Title: ADP-ribosylation factor 1 (H0YGG7) in Homo sapiens

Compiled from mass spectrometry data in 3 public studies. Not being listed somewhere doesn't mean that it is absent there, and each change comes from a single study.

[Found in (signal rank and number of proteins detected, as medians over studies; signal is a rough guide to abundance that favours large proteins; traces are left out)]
- 786-O cells; #570 of 1600 (1 study)
- ACH-3P cells; #1100 of 2600 (1 study)
- Caki-1 cells; #1500 of 2200 (1 study)

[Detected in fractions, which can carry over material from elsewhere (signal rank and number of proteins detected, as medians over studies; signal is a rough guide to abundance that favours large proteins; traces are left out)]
- lung, extracellular vesicles; #450 of 1800 (1 study)